== Staphylococcus aureus phoR, Sensor protein kinase WalK [A0A0H2XFS9] ==

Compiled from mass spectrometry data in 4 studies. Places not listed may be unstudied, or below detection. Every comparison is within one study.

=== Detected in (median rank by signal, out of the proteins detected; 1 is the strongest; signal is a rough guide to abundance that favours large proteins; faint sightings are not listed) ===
- cultured cells	#850 of 1900 (3 studies, 830 to 1100)

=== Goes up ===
- Staphylococcus aureus USA300 Lac (JE2) cells | 6 µM L15 (5 h) vs DMSO | 2.6x (n=4)

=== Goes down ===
- Staphylococcus aureus USA300 LAC wild-type cells grown in TSB | 500 µM 2,2-dipyridyl (6 h) vs untreated | 1.7x (n=3)
- cells of Staphylococcus aureus USA300 LAC grown in TSB | 16 h vs 3 h of growth | 1.6x (n=4)